== Bordetella pertussis lldD – L-lactate dehydrogenase ==

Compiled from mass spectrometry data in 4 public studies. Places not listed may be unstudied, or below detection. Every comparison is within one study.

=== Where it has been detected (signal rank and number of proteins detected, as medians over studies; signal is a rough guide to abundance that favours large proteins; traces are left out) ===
* cultured cells: no. 510 of 1500 (4 studies, 210 to 590)

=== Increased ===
* iron-depleted vs iron-replete medium, wild type, in Bordetella pertussis Tohama I cultured in Steiner-Scholte medium: 5.6-fold (n=4)
* iron-depleted vs iron-replete medium, hfq mutant, in Bordetella pertussis Tohama I cultured in Steiner-Scholte medium: 4-fold (n=4)

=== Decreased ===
* JN1 rplN 5'-UTR mutant vs wild type, in Bordetella pertussis Tohama I bacterial cells grown in Stainer-Scholte medium: 4.7-fold (n=3)
* 50 mM MgSO4 modulating conditions vs non-modulating conditions, in wild type, in Bordetella pertussis Tohama I cells grown in Stainer-Scholte medium: 2.2-fold (n=5)